## Mus musculus Icmt – Protein-S-isoprenylcysteine O-methyltransferase

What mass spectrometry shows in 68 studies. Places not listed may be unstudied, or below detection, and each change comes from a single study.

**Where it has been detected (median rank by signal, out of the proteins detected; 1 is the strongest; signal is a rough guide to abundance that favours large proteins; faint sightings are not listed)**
- cerebellum | #1600 of 6000 (7 studies, 560 to 3700)
- retina | #1400 of 4500 (10 studies, middle half 1300 to 1700)
- MII oocytes | #1700 of 5200 (2 studies, 1300 to 2100)
- late 1-cell embryo | #1700 of 5200 (2 studies, 1200 to 2200)
- late 2-cell embryo | #1900 of 5200 (2 studies, 1600 to 2200)
- neural retina | #2500 of 6200 (2 studies, 1800 to 3200)
- testis | #3100 of 8400 (1 study)
- spleen | #3300 of 8700 (2 studies, 3100 to 3500)
- striatum | #3300 of 6100 (2 studies)
- gonadal white adipocytes | #3700 of 7600 (1 study)
- cardiomyocytes | #3200 of 5500 (1 study)
- brain | #4000 of 7500 (6 studies, 3300 to 5800)
- embryonic fibroblasts | #4300 of 8500 (4 studies, 3100 to 5100)
- lung | #4200 of 7900 (3 studies, 4100 to 4400)
- round spermatids | #3900 of 6100 (2 studies, 3400 to 4400)
- liver | #4300 of 7300 (6 studies, 3400 to 7000)
- glomeruli | #4900 of 9700 (1 study)
- hippocampus | #4300 of 6900 (2 studies, 3700 to 5000)
- dorsal root ganglion | #4900 of 8800 (2 studies, 4600 to 5200)
- RAW264.7 cells | #4300 of 6200 (1 study)
- kidney glomerulus | #5100 of 8800 (1 study)
- embryonic stem cells | #4800 of 7700 (2 studies, 4800 to 4900)
- brain endothelial cells | #4700 of 7200 (1 study)
- microglia | #4700 of 7000 (1 study)
- IMG microglial cells | #4900 of 7300 (1 study)
- intestinal epithelial cells | #5000 of 7300 (1 study)
- thoracic aorta | #5300 of 7900 (1 study)
- spinal cord macrophages | #5500 of 8400 (1 study)
- subcutaneous adipose tissue | #5700 of 8700 (1 study)
- hippocampal neurons | #5600 of 8000 (1 study)
- visceral adipose tissue | #5900 of 8700 (1 study)
- colon | #6000 of 8800 (1 study)
- kidney | #6900 of 11000 (1 study)

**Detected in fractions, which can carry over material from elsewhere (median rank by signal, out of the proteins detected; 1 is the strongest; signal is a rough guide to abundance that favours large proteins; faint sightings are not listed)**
- mesothelial cells, membranes | #1700 of 6000 (1 study)

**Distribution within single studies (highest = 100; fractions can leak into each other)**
- MII oocytes 100, late 1-cell embryo 95, late 2-cell embryo 84, 4-cell embryo 62, down to blastocyst 26
- cerebellum 100, hippocampus 14, cerebral cortex 14
- cerebellum 100, striatum 7, frontal cortex 6, tectum 6, down to olfactory bulb 4

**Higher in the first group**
- membrane fraction of bone marrow cells from INR leukemic mice co-cultured with bone marrow endothelial cells; Compound 27 Elovl1 inhibitor (7 days) vs vehicle: 1.7-fold (n=3)
- brain of C57BL/6J mice; 4 weeks vs 1 week of age: 5.5-fold (n=9)
- primary CD4+ T cells from mice transduced with an empty vector; CD3/CD28 activation for 48 h vs non-stimulated, empty vector: 1.9-fold (n=4)
- mouse embryonic fibroblast (MEF) cells; osmotic stress (sucrose 450 mosm/L, 24 h) vs control medium, both mock transfected: quantified only in mock osmotic (n=5)
- subcutaneous white adipose tissue of adult male C57BL/6 mice; high-fat diet vs control diet: 2.6-fold (n=6)

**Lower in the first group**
- primary B cells from mouse lymph nodes; activated vs naive: quantified only in Naive (n=3)
- B cells purified from lymph nodes of adult C57BL/6 mice; anti-CD40 + IL-4 (40 h) vs naive: 1.5-fold (n=3)
- B cells purified from lymph nodes of adult C57BL/6 mice; anti-IgM (40 h) vs naive: 1.8-fold (n=3)
- B cells purified from lymph nodes of adult C57BL/6 mice; anti-IgM + anti-CD40 (40 h) vs naive: 1.8-fold (n=3)
- B cells purified from lymph nodes of adult C57BL/6 mice; anti-IgM + anti-CD40 + IL-4 (40 h) vs naive: 1.9-fold (n=3)
- B cells purified from lymph nodes of adult C57BL/6 mice; anti-IgM + IL-4 (40 h) vs naive: 1.9-fold (n=3)
- mouse embryonic fibroblasts and early iPSC colonies during reprogramming with Yamanaka factors; day 3 vs day 0 of reprogramming, wild-type: 2.6-fold (n=3)
- kidney of C57BL/6J mice; 4 weeks vs 1 week of age: 1.6-fold (n=10)
- cultured primary mouse mast cells; IL-4 vs untreated: 2.3-fold (n=4)
- cultured primary mouse mast cells; IgE and IL-4 vs untreated: 1.5-fold (n=4)
- cultured primary mouse mast cells; IL-4 and IL-33 vs untreated: 1.8-fold (n=4)

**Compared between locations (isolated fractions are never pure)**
- Mus musculus; cerebellum vs frontal cortex: 15-fold higher (n=8)
- Mus musculus; kidney vs brain: 1.9-fold lower (n=2)